**Metabolites identified in feces of healthy male rats**

Fresh feces were collected from healthy male rats that received normal saline. They served as the untreated control in a study of an extract of Rhododendron molle, the Mongolian medicine 'Bashaga', against carbon tetrachloride-induced liver fibrosis. That study focused on gut bacteria and tryptophan metabolism. Methanol extracts of the feces were analysed by reversed-phase liquid chromatography with high-resolution tandem mass spectrometry, and compounds were named by matching fragment spectra to libraries.

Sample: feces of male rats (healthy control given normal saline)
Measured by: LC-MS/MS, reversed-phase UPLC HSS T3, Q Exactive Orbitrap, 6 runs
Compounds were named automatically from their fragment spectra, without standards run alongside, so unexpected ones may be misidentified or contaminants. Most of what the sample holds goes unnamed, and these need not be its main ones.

Arginine	found in 6 of 6 runs
Citrulline	found in 6 of 6 runs
Cytosine	found in 6 of 6 runs
Equol	found in 6 of 6 runs
Glutamic acid	found in 6 of 6 runs
Histidine	found in 6 of 6 runs
Methionine	found in 6 of 6 runs
Phenylalanine	found in 6 of 6 runs
Tryptophan	found in 6 of 6 runs
Uracil	found in 6 of 6 runs
Urocanic acid	found in 6 of 6 runs
Pantothenic acid	found in 5 of 6 runs
Pyridoxine	found in 5 of 6 runs
Thiamine	found in 5 of 6 runs
Thymine	found in 5 of 6 runs
Adenine	found in 4 of 6 runs
Choline	found in 4 of 6 runs
S-Adenosylmethionine	found in 4 of 6 runs
Indolelactic acid	found in 2 of 6 runs
Proline	found in 2 of 6 runs

Most of the identified compounds are amino acids, nucleobases and B vitamins, which are expected in feces from undigested food and gut bacteria. Equol is made by gut bacteria from the soy isoflavone daidzein, so it most likely reflects soy in the plant-based chow. Tryptophan was found alongside indolelactic acid, a tryptophan breakdown product of gut bacteria, which was identified less consistently.